**slc25a20 Mitochondrial carnitine/acylcarnitine carrier protein, Danio rerio**

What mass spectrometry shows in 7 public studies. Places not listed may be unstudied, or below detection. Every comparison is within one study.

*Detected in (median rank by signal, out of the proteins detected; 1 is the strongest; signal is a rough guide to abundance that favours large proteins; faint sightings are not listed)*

- liver — #520 of 3000 (2 studies, 480 to 570)
- ventricle — #740 of 5000 (1 study)
- gut — #240 of 480 (1 study)
- atrium — #820 of 5300 (1 study)
- PAC2 cells — #1700 of 6400 (1 study)
- larval trunk — #2300 of 5700 (1 study)

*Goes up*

- day 28 (late stationary phase) vs day 4 (early exponential phase) [zebrafish PAC2 embryonic cell line cultured cells]: 1.6-fold (n=3)

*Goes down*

- eif2b3 knockout vs wild type [deyolked whole zebrafish larvae]: 1.7-fold (n=3)